Title: PAMR1 Peptidase domain containing associated with muscle reration 1, Macaca mulatta [F6ZDE4]

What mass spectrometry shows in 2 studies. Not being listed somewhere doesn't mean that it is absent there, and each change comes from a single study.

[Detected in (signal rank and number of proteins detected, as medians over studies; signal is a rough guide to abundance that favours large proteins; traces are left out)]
• fallopian tube	#3700 of 6400 (1 study)

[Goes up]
• albumin-depleted amniotic fluid from pregnant rhesus macaques | gestation day 135 vs day 85 | 1.6× (n=7)
• albumin-depleted amniotic fluid from pregnant rhesus macaques | gestation day 135 vs day 110 | 1.5× (n=7)